# Danio rerio Amine oxidase (si:ch211-127i16.2)

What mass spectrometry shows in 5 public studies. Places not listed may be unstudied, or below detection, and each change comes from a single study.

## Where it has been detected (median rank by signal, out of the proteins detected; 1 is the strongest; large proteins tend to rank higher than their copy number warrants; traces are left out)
liver: no. 430 of 5200 (1 study)
gastrointestinal tract: no. 660 of 1700 (1 study)
atrium: no. 1400 of 5300 (1 study)
ventricle: no. 1500 of 5000 (1 study)
larval trunk: no. 3500 of 6800 (1 study)
larva: no. 3400 of 6000 (1 study)